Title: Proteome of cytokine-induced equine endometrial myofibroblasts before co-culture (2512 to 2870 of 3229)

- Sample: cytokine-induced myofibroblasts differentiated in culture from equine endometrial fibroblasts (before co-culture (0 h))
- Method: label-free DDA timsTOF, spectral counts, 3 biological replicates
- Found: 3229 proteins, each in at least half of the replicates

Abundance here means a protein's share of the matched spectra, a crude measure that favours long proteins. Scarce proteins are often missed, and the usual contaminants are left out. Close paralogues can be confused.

A0A3Q2H7D9 (GOLD domain-containing protein): 53 ppm; NTMT1 (N-terminal Xaa-Pro-Lys N-methyltransferase 1): 53 ppm; GTF2E2 (Ral transcription factor IIE subunit 2): 53 ppm; RPA3 (Replication protein A3): 53 ppm; CDH11 (Cadherin 11): 53 ppm; TM9SF1 (Transmembrane 9 superfamily member): 53 ppm; AP1S1 (Adaptor related protein complex 1 subunit sigma 1): 53 ppm; ITCH (E3 ubiquitin-protein ligase): 53 ppm; TBCD (Tubulin-specific chaperone D): 53 ppm; GLT8D2 (Glycosyltransferase 8 domain containing 2): 53 ppm; DPH6 (Diphthine--ammonia ligase): 53 ppm; APH1A (Gamma-secretase subunit APH-1): 53 ppm; SEC14L2 (SEC14 like lipid binding 2): 53 ppm; EFL1 (Elongation factor like GTPase 1): 53 ppm; NIT1 (Nitrilase 1): 53 ppm; MICALL2 (MICAL like 2): 53 ppm; POMP (Proteasome maturation protein): 53 ppm; RPL22L1 (Ribosomal protein L22 like 1): 53 ppm; LSM8 (U6 snRNA-associated Sm-like protein LSm8): 53 ppm; KDELR3 (ER lumen protein-retaining receptor): 53 ppm.
PRKAG1 (5'-AMP-activated protein kinase subunit gamma-1): 53 ppm; EXOSC3 (Ribosomal RNA-processing protein 40): 53 ppm; ZFR (Zinc finger RNA-binding protein): 53 ppm; GPHN (Gephyrin): 53 ppm; NCBP2 (Nuclear cap-binding protein subunit 2): 53 ppm; EXOSC6 (Exosome component 6): 53 ppm; RRAS (RAS related): 53 ppm; TSFM (Elongation factor Ts, mitochondrial): 53 ppm; TTC1 (Tetratricopeptide repeat domain 1): 53 ppm; WBP4 (WW domain binding protein 4): 53 ppm; WDR82 (WD repeat domain 82): 52 ppm; PEX19 (Peroxisomal biogenesis factor 19): 52 ppm; HYPK (Nascent polypeptide-associated complex subunit alpha-like UBA domain-containing protein): 52 ppm; SPECC1 (Sperm antigen with calponin homology and coiled-coil domains 1): 52 ppm; NXF1 (Nuclear RNA export factor 1): 52 ppm; UBE2H (E2 ubiquitin-conjugating enzyme): 52 ppm; GPX4 (Glutathione peroxidase): 52 ppm; RHOB (Ras homolog family member B): 52 ppm; EHD3 (EH domain containing 3): 52 ppm; ARL8A (ADP ribosylation factor like GTPase 8A): 52 ppm.
HDAC2 (Histone deacetylase 2): 52 ppm; AKT1S1 (AKT1 substrate 1): 52 ppm; DKC1 (H/ACA ribonucleoprotein complex subunit DKC1): 52 ppm, detected in 2 of 3; HDGFL3 (HDGF like 3): 52 ppm; HUWE1 (HECT-type E3 ubiquitin transferase): 52 ppm, detected in 2 of 3; THUMPD3 (THUMP domain containing 3): 52 ppm, detected in 2 of 3; CPSF7 (Cleavage and polyadenylation specific factor 7): 49 ppm; DEGS1 (Sphingolipid delta(4)-desaturase DES1): 49 ppm; ARL15 (ADP ribosylation factor like GTPase 15): 49 ppm; EIF4EBP1 (Eukaryotic translation initiation factor 4E binding protein 1): 49 ppm; CEMIP2 (Cell migration inducing hyaluronidase 2): 49 ppm; GC (Vitamin D-binding protein): 49 ppm; DNAJC11 (DnaJ heat shock protein family (Hsp40) member C11): 49 ppm; IFI35 (Interferon induced protein 35): 49 ppm; ERLIN2 (Erlin-2): 49 ppm; IKBKG (NF-kappa-B essential modulator): 49 ppm; TXNDC9 (Thioredoxin domain-containing protein 9): 49 ppm; TACC1 (Transforming acidic coiled-coil containing protein 1): 49 ppm; COQ9 (Ubiquinone biosynthesis protein): 49 ppm; WFS1 (Wolframin ER transmembrane glycoprotein): 49 ppm.
MTX2 (Metaxin 2): 49 ppm; NUDT14 (Nudix hydrolase 14): 49 ppm; PSMB10 (Proteasome subunit beta): 49 ppm; CIAO1 (Probable cytosolic iron-sulfur protein assembly protein CIAO1): 49 ppm; LOXL2 (Lysyl oxidase homolog): 49 ppm; TNFAIP6 (TNF alpha induced protein 6): 49 ppm; REPS1 (RALBP1 associated Eps domain containing 1): 49 ppm; MRPS23 (Mitochondrial ribosomal protein S23): 49 ppm; MRPS6 (Small ribosomal subunit protein bS6m): 49 ppm; OAS1 (2'-5'-oligoadenylate synthetase 1): 49 ppm; LSM14A (LSM14A mRNA processing body assembly factor): 49 ppm; PRRC2A (Proline rich coiled-coil 2A): 49 ppm; MIER1 (Mesoderm induction early response protein 1): 49 ppm; GGCX (Vitamin K-dependent gamma-carboxylase): 48 ppm, detected in 2 of 3; FNDC3A (Fibronectin type III domain containing 3A): 48 ppm; MRPS15 (Small ribosomal subunit protein uS15m): 48 ppm; NUP107 (Nuclear pore complex protein): 48 ppm; TBC1D17 (TBC1 domain family member 17): 48 ppm; PTRHD1 (peptidyl-tRNA hydrolase): 48 ppm; MAPRE2 (Microtubule-associated protein RP/EB family member 2): 48 ppm.
WTAP (Pre-mRNA-splicing regulator WTAP): 48 ppm; A0A3Q2GUS9 (NADP-dependent oxidoreductase domain-containing protein): 48 ppm; EMP3 (Epithelial membrane protein 3): 48 ppm; RIPK2 (Receptor-interacting serine/threonine-protein kinase 2): 48 ppm; TRIM25 (RING-type domain-containing protein): 48 ppm; PCYOX1L (Prenylcysteine oxidase 1 like): 48 ppm; HDHD2 (Haloacid dehalogenase-like hydrolase domain-containing protein 2): 48 ppm; PPM1A (Protein phosphatase 1A): 48 ppm; NPM3 (Nucleophosmin/nucleoplasmin 3): 48 ppm; VPS25 (Vacuolar protein sorting 25 homolog): 48 ppm; DHPS (Deoxyhypusine synthase): 48 ppm; LOC100071714 (C-C motif chemokine): 48 ppm; JAM3 (Junctional adhesion molecule 3): 48 ppm; TCEAL4 (Transcription elongation factor A protein-like 4): 48 ppm; CEP104 (Centrosomal protein 104): 48 ppm; TMA7 (Translation machinery associated 7 homolog): 48 ppm; FMNL2 (Formin like 2): 48 ppm; TMEM167A (Protein kish): 48 ppm; ATE1 (Arginyl-tRNA--protein transferase 1): 48 ppm; RAB4A (Ras-related protein Rab-4): 48 ppm.
ARSA (Arylsulfatase A): 48 ppm; MLF2 (Myeloid leukemia factor 2): 48 ppm; LOC100061787 (Carbonyl reductase (NADPH)): 48 ppm; MINDY3 (Ubiquitin carboxyl-terminal hydrolase MINDY): 48 ppm; ABCF2 (ATP binding cassette subfamily F member 2): 48 ppm; HEATR3 (HEAT repeat containing 3): 48 ppm; FNTB (Protein farnesyltransferase subunit beta): 48 ppm; UHRF2 (E3 ubiquitin-protein ligase UHRF): 48 ppm; MFSD12 (Major facilitator superfamily domain-containing protein 12): 48 ppm; RIC8A (Synembryn): 48 ppm; A0A5F5PN84 (AHNAK nucleoprotein 2): 48 ppm; BET1 (Bet1 golgi vesicular membrane trafficking protein): 48 ppm; NUP214 (Nucleoporin 214): 48 ppm; NDUFS4 (NADH dehydrogenase [ubiquinone] iron-sulfur protein 4, mitochondrial): 48 ppm; RRP1 (Ribosomal RNA processing 1): 48 ppm; A0A3Q2HN80 (BolA family member 2): 47 ppm; UMPS (Uridine 5'-monophosphate synthase): 47 ppm; RWDD1 (RWD domain containing 1): 47 ppm; LOC100054260 (Sodium/nucleoside cotransporter): 47 ppm; CHCHD2 (Coiled-coil-helix-coiled-coil-helix domain containing 2): 47 ppm.
LPCAT3 (Lysophospholipid acyltransferase 5): 47 ppm; MMS19 (MMS19 nucleotide excision repair protein): 47 ppm; VPS16 (Vacuolar protein sorting-associated protein 16 homolog): 47 ppm; TIGAR (TP53 induced glycolysis regulatory phosphatase): 47 ppm; UTRN (Utrophin): 47 ppm; PREB (Prolactin regulatory element-binding protein): 47 ppm; TP53RK (non-specific serine/threonine protein kinase): 47 ppm; BAG6 (Large proline-rich protein BAG6): 47 ppm; SMARCB1 (SWI/SNF related, matrix associated, actin dependent regulator of chromatin, subfamily b, member 1): 47 ppm; DRAP1 (DR1 associated protein 1): 47 ppm; HMGA2 (High mobility group AT-hook 2): 47 ppm; LMO7 (LIM domain 7): 47 ppm; DAP (Death associated protein): 47 ppm; IDH3G (Isocitrate dehydrogenase): 47 ppm, detected in 2 of 3; AHR (Aryl hydrocarbon receptor): 47 ppm, detected in 2 of 3; IFNGR1 (Interferon gamma receptor 1): 46 ppm, detected in 2 of 3; SLC27A4 (long-chain-fatty-acid--CoA ligase): 45 ppm, detected in 2 of 3; A0A9L0TV16 (Maturin): 44 ppm; EIF4E2 (Eukaryotic translation initiation factor 4E family member 2): 44 ppm, detected in 2 of 3; NIPSNAP1 (Nipsnap homolog 1): 43 ppm.
RAP2A (Ras-related protein Rap-2): 43 ppm; BICD2 (BICD cargo adaptor 2): 43 ppm; TMSB10 (Thymosin beta-10): 43 ppm; NDUFS5 (NADH dehydrogenase [ubiquinone] iron-sulfur protein 5): 43 ppm; A0A5F5PYY2 (Proteasome assembly chaperone 4): 43 ppm, detected in 2 of 3; A0A5F5PEH6 (CCZ1/INTU/HSP4 first Longin domain-containing protein): 43 ppm, detected in 2 of 3; UBXN6 (UBX domain protein 6): 43 ppm; LOC100050706 (Ig-like domain-containing protein): 43 ppm; PLEKHF1 (Pleckstrin homology and FYVE domain containing 1): 43 ppm; NIN (Ninein): 43 ppm; OXTR (Oxytocin receptor): 43 ppm; ACKR3 (Atypical chemokine receptor 3): 43 ppm; MRPL39 (Mitochondrial ribosomal protein L39): 43 ppm; BAG5 (BAG family molecular chaperone regulator 5): 43 ppm; LNPK (Endoplasmic reticulum junction formation protein lunapark): 43 ppm; UBE3A (Ubiquitin-protein ligase E3A): 43 ppm; GM2A (Ganglioside GM2 activator): 43 ppm; NMNAT1 (Nicotinamide-nucleotide adenylyltransferase): 43 ppm; TRAPPC6B (Trafficking protein particle complex subunit 6B): 43 ppm; A0A9L0QX90 (Complex 1 LYR protein domain-containing protein): 43 ppm.
MAN2A2 (Alpha-mannosidase): 43 ppm; BPNT2 (Golgi-resident adenosine 3',5'-bisphosphate 3'-phosphatase): 43 ppm; HNRNPDL (Heteroous nuclear ribonucleoprotein D like): 43 ppm; KRTCAP2 (Keratinocyte-associated protein 2): 43 ppm; DTD1 (D-aminoacyl-tRNA deacylase): 43 ppm, detected in 2 of 3; LAGE3 (L antigen family member 3): 43 ppm, detected in 2 of 3; ETFDH (Electron transfer flavoprotein-ubiquinone oxidoreductase): 43 ppm; A0A9L0R9B2 (Signal peptidase complex subunit 1): 42 ppm; NUP37 (Nucleoporin 37): 42 ppm; A0A3Q2HC22 (Carbonyl reductase (NADPH)): 42 ppm; TRAPPC5 (Trafficking protein particle complex subunit 5): 42 ppm; AAMP (Angio associated migratory cell protein): 42 ppm; ECH1 (Enoyl-CoA hydratase 1): 42 ppm; FUT11 (Alpha-(1,3)-fucosyltransferase): 42 ppm; GRSF1 (G-rich RNA sequence binding factor 1): 42 ppm; MMAB (Metabolism of cobalamin associated B): 42 ppm; EXPH5 (Exophilin 5): 42 ppm, detected in 2 of 3; POLR2A (DNA-directed RNA polymerase subunit): 42 ppm, detected in 2 of 3; TP53BP1 (Tumor protein p53 binding protein 1): 42 ppm; TOP2B (DNA topoisomerase 2): 42 ppm.
SIRT5 (NAD-dependent protein deacylase sirtuin-5, mitochondrial): 42 ppm; FKBP15 (peptidylprolyl isomerase): 42 ppm; ABCB1 (ATP binding cassette subfamily B member 1): 42 ppm; AUH (AU RNA binding methylglutaconyl-CoA hydratase): 42 ppm; PFN2 (Profilin): 42 ppm; EXOC1 (Exocyst complex component 1): 42 ppm; CPSF1 (Cleavage and polyadenylation specific factor 1): 42 ppm; TSC22D1 (TSC22 domain family protein 1): 42 ppm; POLR2C (RNA polymerase II subunit C): 42 ppm; ADD3 (Adducin 3): 42 ppm; GNPTG (N-acetylglucosamine-1-phosphate transferase subunit gamma): 42 ppm; CNOT9 (CCR4-NOT transcription complex subunit 9): 42 ppm; PLXDC2 (Plexin domain containing 2): 42 ppm; NUCKS1 (Nuclear casein kinase and cyclin dependent kinase substrate 1): 42 ppm; SLC25A20 (Solute carrier family 25 member 20): 42 ppm; PRP4K (Serine/threonine-protein kinase PRP4 homolog): 42 ppm, detected in 2 of 3; PES1 (Pescadillo homolog): 41 ppm, detected in 2 of 3; CORO2B (Coronin): 41 ppm, detected in 2 of 3; ATAD3A (ATPase family AAA domain containing 3A): 41 ppm, detected in 2 of 3; MAP7D1 (MAP7 domain containing 1): 41 ppm, detected in 2 of 3.
BLOC1S1 (Biogenesis of lysosome-related organelles complex 1 subunit 1): 41 ppm, detected in 2 of 3; TNXB (Tenascin XB): 41 ppm, detected in 2 of 3; CTSC (Dipeptidyl peptidase 1): 39 ppm, detected in 2 of 3; MAPK14 (Mitogen-activated protein kinase 14): 39 ppm; PLA2G4A (Phospholipase A2): 38 ppm, detected in 2 of 3; PRKACA (cAMP-dependent protein kinase catalytic subunit alpha): 38 ppm; WNT5B (Protein Wnt): 38 ppm; SH3GLB2 (Endophilin-B2): 38 ppm; STAM2 (Signal transducing adaptor molecule 2): 38 ppm; SLC33A1 (Solute carrier family 33 member 1): 38 ppm; CHURC1 (Protein Churchill): 38 ppm; IDS (Iduronate 2-sulfatase): 38 ppm; GHITM (Growth hormone inducible transmembrane protein): 38 ppm, detected in 2 of 3; YPEL5 (Protein yippee-like 5): 38 ppm, detected in 2 of 3; PGM2L1 (Phosphoglucomutase 2 like 1): 38 ppm, detected in 2 of 3; AP3M1 (AP-3 complex subunit mu-1): 38 ppm; GLUL (Glutamine synthetase): 38 ppm; LIN7C (Protein lin-7 homolog C): 38 ppm; KPNA1 (Karyopherin subunit alpha 1): 38 ppm; PFN1 (Profilin): 38 ppm.
PPP1R12C (Protein phosphatase 1 regulatory subunit): 38 ppm; LOC100067361 (Ig-like domain-containing protein): 38 ppm; RBM10 (RNA binding motif protein 10): 38 ppm; MRPL41 (Mitochondrial ribosomal protein L41): 38 ppm; GLMN (Glomulin, FKBP associated protein): 38 ppm; TANGO2 (Transport and golgi organization 2 homolog): 38 ppm; MEF2A (Myocyte enhancer factor 2A): 38 ppm; TPPP3 (Tubulin polymerization-promoting protein family member 3): 38 ppm; PPP2R5A (Serine/threonine-protein phosphatase 2A 56 kDa regulatory subunit): 38 ppm; THOC1 (THO complex subunit 1): 38 ppm; C1QTNF3 (C1q and TNF related 3): 38 ppm; LOC111771317 (RRP15-like protein): 38 ppm, detected in 2 of 3; SYNPO2 (Synaptopodin 2): 38 ppm, detected in 2 of 3; FBXL20 (F-box and leucine rich repeat protein 20): 37 ppm; OTUD6B (ubiquitinyl hydrolase 1): 37 ppm; FTSJ1 (Putative tRNA (cytidine(32)/guanosine(34)-2'-O)-methyltransferase): 37 ppm; STAT5A (Signal transducer and activator of transcription): 37 ppm; SPECC1L (Cytospin-A): 37 ppm; UNC119B (Unc-119 lipid binding chaperone B): 37 ppm; SNF8 (Vacuolar-sorting protein SNF8): 37 ppm.
LAS1L (LAS1 like ribosome biosis factor): 37 ppm; PRPF4 (Pre-mRNA processing factor 4): 37 ppm; GRWD1 (Glutamate rich WD repeat containing 1): 37 ppm; GOSR2 (Golgi SNAP receptor complex member 2): 37 ppm; DNAJC7 (DnaJ heat shock protein family (Hsp40) member C7): 37 ppm; KDELR1 (KDEL endoplasmic reticulum protein retention receptor 1): 37 ppm; H1-3 (H1.3 linker histone, cluster member): 37 ppm; A0A9L0TB68 (Peptidyl-cysteine S-nitrosylase GAPDH): 37 ppm; QRICH1 (Glutamine rich 1): 37 ppm; TMEM109 (Transmembrane protein 109): 37 ppm; LRRC57 (Leucine rich repeat containing 57): 37 ppm; TMEM126A (Transmembrane protein 126A): 37 ppm; NEK7 (NEK6-subfamily protein kinase): 37 ppm; GABARAPL1 (Gamma-aminobutyric acid receptor-associated protein-like 1): 37 ppm; PRKAB1 (5'-AMP-activated protein kinase subunit beta-1): 37 ppm; ADPRH (ADP-ribosylarginine hydrolase): 37 ppm; COMMD7 (COMM domain containing 7): 37 ppm; ORMDL1 (ORM1-like protein 1): 37 ppm; SPIN1 (Spindlin 1): 37 ppm; OS9 (Endoplasmic reticulum lectin): 37 ppm.
RPS15A (40S ribosomal protein S15a): 37 ppm; TBC1D23 (TBC1 domain family member 23): 37 ppm; ATP5MK (ATP synthase membrane subunit K, mitochondrial): 37 ppm; STAC2 (SH3 and cysteine rich domain 2): 37 ppm; CA4 (Carbonic anhydrase 4): 37 ppm; RPA2 (Replication protein A2): 37 ppm; TMX2 (Thioredoxin-related transmembrane protein 2): 37 ppm; RPL34 (Large ribosomal subunit protein eL34): 37 ppm; SEC63 (SEC63 homolog, protein translocation regulator): 37 ppm; NPL (N-acetylneuraminate lyase): 37 ppm; CYRIA (CYFIP-related Rac1 interactor A): 37 ppm; SEC62 (Translocation protein SEC62): 37 ppm; ZBTB8OS (Protein archease): 37 ppm; PUM1 (Pumilio homolog 1): 37 ppm; STXBP1 (Syntaxin-binding protein 1): 37 ppm; RAB2B (RAB2B, member RAS onco family): 37 ppm; PSMG3 (Proteasome assembly chaperone 3): 37 ppm; MCCC2 (methylcrotonoyl-CoA carboxylase): 37 ppm; SLC7A5 (Solute carrier family 7 member 5): 37 ppm; PBX1 (PBX homeobox 1): 37 ppm.
MRRF (Mitochondrial ribosome recycling factor): 37 ppm; YME1L1 (YME1 like 1 ATPase): 37 ppm; SF3B5 (Splicing factor 3B subunit 5): 37 ppm; MRPS18B (Small ribosomal subunit protein mS40): 37 ppm; MRPS27 (Mitochondrial ribosomal protein S27): 37 ppm; NHSL3 (NHS like 3): 37 ppm; CFAP36 (Cilia- and flagella-associated protein 36): 37 ppm; SDC2 (Syndecan): 37 ppm; PAM (Peptidylglycine alpha-amidating monooxygenase): 37 ppm; ANKLE2 (Ankyrin repeat and LEM domain containing 2): 37 ppm; METTL16 (U6 small nuclear RNA (adenine-(43)-N(6))-methyltransferase): 37 ppm, detected in 2 of 3; NELFA (Negative elongation factor complex member A): 37 ppm, detected in 2 of 3; NUP160 (Nucleoporin 160): 36 ppm, detected in 2 of 3; VPS35L (VPS35 endosomal protein-sorting factor-like): 36 ppm, detected in 2 of 3; CUL2 (Cullin 2): 36 ppm, detected in 2 of 3; GIT2 (GIT ArfGAP 2): 36 ppm, detected in 2 of 3; INF2 (Inverted formin 2): 36 ppm, detected in 2 of 3; WDFY1 (WD repeat and FYVE domain containing 1): 36 ppm, detected in 2 of 3; WASHC3 (WASH complex subunit 3): 36 ppm, detected in 2 of 3; YLPM1 (YLP motif containing 1): 36 ppm, detected in 2 of 3.
TBCC (Tubulin folding cofactor C): 36 ppm, detected in 2 of 3; NELFB (Negative elongation factor complex member B): 36 ppm, detected in 2 of 3; MTX1 (Metaxin): 33 ppm, detected in 2 of 3; ARG1 (Arginase): 33 ppm; TMCO1 (Calcium load-activated calcium channel): 33 ppm; TAOK3 (Serine/threonine-protein kinase TAO3): 33 ppm, detected in 2 of 3; PSEN1 (Presenilin-1): 33 ppm; CCDC9 (Coiled-coil domain containing 9): 33 ppm; PDE6D (Retinal rod rhodopsin-sensitive cGMP 3',5'-cyclic phosphodiesterase subunit delta): 33 ppm; POGLUT2 (Protein O-glucosyltransferase 2): 33 ppm; UXT (Ubiquitously expressed prefoldin like chaperone): 33 ppm; SOD3 (Superoxide dismutase): 33 ppm; EMC4 (ER membrane protein complex subunit 4): 33 ppm; A0A3Q2HW44 (Ribosomal protein lateral stalk subunit P1): 32 ppm, detected in 2 of 3; FAF1 (Fas associated factor 1): 32 ppm, detected in 2 of 3; MON2 (Protein MON2 homolog): 32 ppm, detected in 2 of 3; ITGA6 (Integrin subunit alpha 6): 32 ppm; F6Y457 (Glyceraldehyde-3-phosphate dehydrogenase): 32 ppm; GCLM (GCS light chain): 32 ppm; PMPCA (Mitochondrial-processing peptidase subunit alpha): 32 ppm.
VAMP4 (Vesicle associated membrane protein 4): 32 ppm; PLG (Plasminogen): 32 ppm; FAM151B (Family with sequence similarity 151 member B): 32 ppm; RHOC (Rho-related GTP-binding protein RhoC): 32 ppm; RAB43 (RAB43, member RAS oncogene family): 32 ppm; MVB12A (Multivesicular body subunit 12A): 32 ppm; NRP1 (Neuropilin): 32 ppm; NDUFA6 (NADH dehydrogenase [ubiquinone] 1 alpha subcomplex subunit 6): 32 ppm; COPZ2 (Coatomer subunit zeta): 32 ppm; NAPRT (Nicotinate phosphoribosyltransferase): 32 ppm; HPF1 (Histone PARylation factor 1): 32 ppm; CHMP7 (Charged multivesicular body protein 7): 32 ppm; EBP (cholestenol Delta-isomerase): 32 ppm; MAOA (Amine oxidase [flavin-containing] A): 32 ppm; CFAP20 (Cilia- and flagella-associated protein 20): 32 ppm; CSTF2 (Cleavage stimulation factor subunit 2): 32 ppm; SCARB1 (Scavenger receptor class B member 1): 32 ppm; PCBD2 (4a-hydroxytetrahydrobiopterin dehydratase): 32 ppm; PIH1D1 (PIH1 domain-containing protein 1): 32 ppm; ARMC1 (Armadillo repeat-containing protein 1): 32 ppm.
APOO (MICOS complex subunit): 32 ppm; DENND10 (DENN domain containing 10): 32 ppm; CTDP1 (RNA polymerase II subunit A C-terminal domain phosphatase): 32 ppm; SIAE (Sialic acid acetylesterase): 32 ppm; NELFCD (Negative elongation factor complex member C/D): 32 ppm; SNX7 (Sorting nexin 7): 32 ppm; EXOC2 (Exocyst complex component 2): 32 ppm; RAB33B (RAB33B, member RAS onco family): 32 ppm; A0A3Q2HRQ1 (Sushi domain-containing protein): 32 ppm, detected in 2 of 3; CPZ (Carboxypeptidase Z): 32 ppm, detected in 2 of 3; A0A9L0SB35 (cAMP-dependent protein kinase type II-alpha regulatory subunit): 32 ppm; STRN4 (Striatin 4): 32 ppm; PPP6R3 (Protein phosphatase 6 regulatory subunit 3): 32 ppm; AFAP1 (Actin filament associated protein 1): 32 ppm; RPAP3 (RNA polymerase II-associated protein 3): 32 ppm; C14H5orf24 (Chromosome 14 C5orf24 homolog): 32 ppm; RAB8B (Ras-related protein Rab-8B): 32 ppm; A0A9L0RF45 (Tr-type G domain-containing protein): 32 ppm; NUP88 (Nucleoporin 88): 32 ppm.